Mus musculus Slc7a8, Large neutral amino acids transporter small subunit 2

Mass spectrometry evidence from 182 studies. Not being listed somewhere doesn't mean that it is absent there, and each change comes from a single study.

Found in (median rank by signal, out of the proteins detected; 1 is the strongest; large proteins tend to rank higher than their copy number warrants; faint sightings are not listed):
- spinal cord macrophages; rank 630 of 8400 (1 study)
- cultured microglia; rank 750 of 7000 (1 study)
- kidney tubules; rank 780 of 6100 (2 studies, 550 to 1000)
- J774A.1 cells; rank 1100 of 5900 (1 study)
- pancreas; rank 1200 of 7000 (3 studies, 950 to 1300)
- glomerulus; rank 960 of 4200 (3 studies, 620 to 3800)
- cortex; rank 1300 of 6700 (1 study)
- hippocampal neurons; rank 1400 of 8000 (1 study)
- intestine; rank 1600 of 7600 (3 studies, 1400 to 1700)
- bone marrow-derived macrophages; rank 1500 of 5600 (10 studies, middle half 1100 to 2100)
- kidney; rank 1400 of 5100 (21 studies, middle half 1200 to 2300)
- BV-2 cells; rank 2000 of 8100 (1 study)
- microglia; rank 1800 of 6100 (8 studies, middle half 970 to 2400)
- corpus callosum; rank 1600 of 5100 (2 studies, 1500 to 1700)
- blood basophils; rank 1500 of 3700 (1 study)
- splenic red pulp macrophages; rank 2000 of 6400 (1 study)
- small intestine; rank 1900 of 6000 (2 studies, 1700 to 2100)
- jejunum; rank 1900 of 5400 (3 studies, 770 to 6300)
- small intestine epithelium; rank 1800 of 4900 (1 study)
- peritoneal mast cells; rank 1800 of 4700 (1 study)
- neural retina; rank 1900 of 5300 (1 study)
- primary neurons; rank 2500 of 9200 (1 study)
- medial prefrontal cortex; rank 1300 of 2400 (1 study)
- prefrontal cortex; rank 2000 of 5600 (4 studies, 1700 to 3500)
- thalamus; rank 2600 of 8800 (1 study)
- cerebral cortex; rank 2400 of 6500 (10 studies, middle half 2100 to 2800)
- striatum; rank 2500 of 6700 (4 studies, 2100 to 3500)
- liver-recruited macrophages; rank 2100 of 4600 (1 study)
- mast cells; rank 2600 of 6600 (1 study)
- preosteoclasts; rank 2400 of 5600 (1 study)
- mesangial cells; rank 1900 of 3500 (1 study)
- gastric epithelial cells; rank 2200 of 4400 (1 study)
- mixed forebrain culture; rank 2000 of 3300 (1 study)
- granulosa cells; rank 2000 of 3200 (1 study)
- hippocampus; rank 2400 of 4500 (25 studies, middle half 2200 to 2700)
- brain; rank 2800 of 5900 (28 studies, middle half 2300 to 3300)
- retina; rank 2600 of 4800 (7 studies, 1400 to 4600)
- hypothalamus; rank 3100 of 6700 (4 studies, 1900 to 4200)
- MIN6 cells; rank 3500 of 8300 (1 study)
- pancreatic islets; rank 3700 of 8400 (3 studies, 2200 to 5800)
- N9 microglia; rank 3200 of 6300 (1 study)
- ovary; rank 3100 of 5900 (1 study)
- CD8+ T cells; rank 3600 of 7700 (1 study)
- ileum; rank 3300 of 6100 (1 study)
- stomach; rank 3900 of 7700 (3 studies, 3400 to 5100)
- cultured hippocampal neurons; rank 3000 of 4400 (1 study)
- testis; rank 3300 of 5200 (3 studies, 1600 to 4000)
- peritoneal macrophages; rank 3800 of 6800 (1 study)
- forebrain; rank 4300 of 7600 (1 study)
- cortical astrocytes; rank 4100 of 6500 (1 study)
- liver; rank 4300 of 7000 (6 studies, 1000 to 5800)
- brown adipose tissue; rank 4800 of 7900 (1 study)
- kidney glomerulus; rank 5200 of 8800 (1 study)
- embryonic fibroblasts; rank 5500 of 8800 (1 study)
- visceral adipose tissue; rank 5500 of 8700 (1 study)
- IMG microglial cells; rank 5600 of 8300 (1 study)
- spleen; rank 5600 of 8100 (5 studies, 2100 to 5800)
- subcutaneous adipose tissue; rank 6000 of 8700 (1 study)

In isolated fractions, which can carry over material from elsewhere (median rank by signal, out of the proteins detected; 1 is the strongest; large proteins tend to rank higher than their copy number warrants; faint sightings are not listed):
- testis, extracellular vesicles; rank 70 of 500 (1 study)
- bone marrow-derived macrophages, phagosomes; rank 300 of 2100 (1 study)
- intestine, integral membranes; rank 340 of 1900 (1 study)
- brain, extracellular vesicles; rank 340 of 1200 (2 studies, 330 to 350)
- brain, membranes; rank 820 of 4600 (1 study)
- hippocampus, synaptosomes; rank 1300 of 6600 (2 studies, 1200 to 1400)
- cerebral cortex, synaptosomes; rank 1500 of 8100 (1 study)
- striatum, synaptosomes; rank 1600 of 7800 (1 study)
- MH-S cells, extracellular vesicles; rank 1300 of 4300 (1 study)

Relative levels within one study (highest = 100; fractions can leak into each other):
- brain 100, kidney 94, liver 45
- kidney 100
- cultured microglia 100, microglia 32, BV-2 cells 18
- cerebral cortex 100, hippocampus 74, cerebellum 21
- kidney 100, brain 84, liver 21
- small intestine 100, kidney 67, brain 60, stomach 51, down to lung 12

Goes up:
- membrane fraction of bone marrow cells from INR leukemic mice cultured ex vivo | methyl beta-cyclodextrin (24 h) vs vehicle | 1.7-fold (n=3)
- cytoplasmic fraction of bone marrow cells from INR leukemic mice co-cultured with bone marrow endothelial cells | Compound 27 Elovl1 inhibitor (5 days) vs vehicle | 12-fold (n=3)
- membrane fraction of bone marrow cells from INR leukemic mice co-cultured with bone marrow endothelial cells | Compound 27 Elovl1 inhibitor (7 days) vs vehicle | 2.9-fold (n=3)
- bone marrow-derived macrophages from mice | LPS (24 h) vs untreated, wild type | 3.4-fold (n=3)
- bone marrow-derived macrophages from mice | LPS (48 h) vs untreated, wild type | 2.5-fold (n=3)
- brain of C57BL/6J mice | 4 weeks vs 1 week of age | 2.2-fold (n=9)
- mini-gut organoids grown from mouse Lgr5+ intestinal stem cells in Matrigel | differentiated enterocyte-like state (Wnt inhibition with IWP-2) vs crypt-like state (Wnt stimulation with CHIR99021) | quantified only in differentiated (n=3)
- mini-gut organoids grown in Matrigel from mouse Lgr5+ intestinal stem cells | differentiated (Wnt inhibition, IWP-2) vs crypt-like (Wnt stimulation, CHIR99021) | quantified only in Differentiated (n=3)
- kidney of C57BL/6J mice | 4 weeks vs 1 week of age | 2.3-fold (n=10)
- liver of mice | CDAHFD vs regular chow | 1.9-fold (n=6)
- liver of male C57BL/6 mice | CCl4 vs olive oil control | 2.5-fold (n=3)
- cytoplasmic fraction of livers from 3-month-old C57BL/6 mice | hepatocyte-specific Atg7 knockout vs control | 5.3-fold
- macrophages differentiated in culture from mouse Hoxb8 progenitors with M-CSF | LPS (100 ng/ml, 24 h) vs untrained | 1.9-fold (n=4)
- cultured primary mouse mast cells | IL-4 vs untreated | 2.3-fold (n=4)
- cultured primary mouse mast cells | IgE and IL-4 vs untreated | 2.6-fold (n=4)
- cultured primary mouse mast cells | IL-4 and IL-33 vs untreated | 2.4-fold (n=4)
- cultured primary mouse mast cells | IgE, IL-4 and IL-33 vs untreated | 2.6-fold (n=4)
- oocytes isolated from mouse ovaries | postnatal day 15 vs day 10 | quantified only in P15 (n=6)
- pancreatic islets of female mice | beta-cell Vps41 knockout vs floxed control | 1.6-fold (n=3)
- phagosomes isolated from RAW264.7 mouse macrophages | IFN-γ activation vs resting | 6.1-fold (n=3)
- testes of adult mice | Mov10l1 conditional knockout vs littermate control | 2.4-fold (n=5)

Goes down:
- FACS-sorted blood progenitor cells from mice | GATA-2 -77 enhancer mutant vs wild type | 2-fold (n=3)
- EpCAM+ colonic epithelial cells sorted from distal colon of C57BL/6 mice | wild-type C. rodentium-attached cells (6 dpi) vs uninfected | 1.6-fold (n=3)
- EpCAM+ colonic epithelial cells sorted from distal colon of C57BL/6 mice | CRM12 C. rodentium-attached cells (6 dpi) vs uninfected | 1.7-fold (n=3)
- Hoxb8-immortalized myeloid progenitors from C57BL/6 mice differentiated into macrophages in culture | CCDC134 knockout vs control sgRen | 1.5-fold (n=4)
- immortalized adult-derived mouse microglial (IMG) cells | Kdm5b knockout pool vs wild type, both with LPS for 24 h | 1.5-fold (n=3)
- kidney of adult mice | unilateral ureteral obstruction vs sham operation | quantified only in Sham (n=5)
- kidney of male mice | ischemia-reperfusion injury vs sham, both on control diet | 1.6-fold (n=3)
- kidney of mice with hepatocyte-specific Uox deletion and control mice | liver-specific Uox knockout vs control | 1.8-fold (n=6)
- liver of male C57BL/6 mice | NPLC0393 vs no NPLC0393, both with CCl4 | 2.1-fold (n=3)
- sort-purified lung ILC2 from IL-33-treated Red5Cre mice | Slc7a8 knockout vs Red5Cre control | quantified only in Red5Cre control (n=3)
- mouse MIN6 pancreatic beta-cells | Tmed6 knockdown vs control | 1.5-fold (n=4)
- pancreas of mice | cerulein-induced acute pancreatitis vs sham | 1.6-fold (n=6)
- right ventricle of mice | Pkp2 conditional knockout vs control | 3.3-fold (n=5)
- back skin of adult mice | imiquimod with vehicle gel vs vehicle gel only | 3-fold (n=6)
- synaptic membrane fraction from striatum of mice | glutamatergic neuron-specific Fbxo7 knockout vs wild type | 1.6-fold (n=3)

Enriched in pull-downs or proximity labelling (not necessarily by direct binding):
- streptavidin pull-downs of biotinylated proteins from isolated cortical blood vessels of adult mice with astrocyte-specific AAV expression | astrocyte TurboID endfoot pull-down vs tdTomato control pull-down, both PBS-injected | quantified only in TurboID PBS (n=3)
- streptavidin pull-downs of biotinylated proteins from isolated cortical blood vessels of adult mice with astrocyte-specific AAV expression | astrocyte TurboID endfoot pull-down vs tdTomato control pull-down, both LPS-injected | quantified only in TurboID LPS (n=3)

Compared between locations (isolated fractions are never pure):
- Mus musculus | brain capillary fraction vs whole brain lysate | 2.3-fold higher (n=4)
- Mus musculus | dorsal spinal cord vs dorsal root ganglia | quantified only in Spinal cord (n=6)
- Mus musculus | liver vs brain | 2.2-fold lower (n=2)
- Mus musculus | liver vs brain | 4-fold lower (n=2)
- Mus musculus | lung vs kidney | quantified only in kidney (n=3)
- Mus musculus | mesangial cells vs endothelial cells | quantified only in mesangial (n=5)
- Mus musculus | sorted mast cells vs total peritoneal exudate cells | 11-fold higher (n=6)
- Mus musculus | outer nuclear layer vs photoreceptor segments, in control mice | 4.2-fold higher (n=6)

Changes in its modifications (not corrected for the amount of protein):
- S18 phosphorylation (Q9QXW9): brain (anterior left hemisphere) of mice | P301S (PS19) tauopathy model vs wild type | 4-fold higher (n=4)
- S527 phosphorylation (Q9QXW9): hippocampus of adult male C57BL/6N mice | pilocarpine-induced status epilepticus vs mock treatment, both 4 h after, diazepam given to both | 2.5-fold higher (n=4)
- S527 phosphorylation (Q9QXW9): hippocampus of adult male C57BL/6N mice | pilocarpine-induced status epilepticus vs mock treatment, both 24 h after, diazepam given to both | 1.7-fold higher (n=4)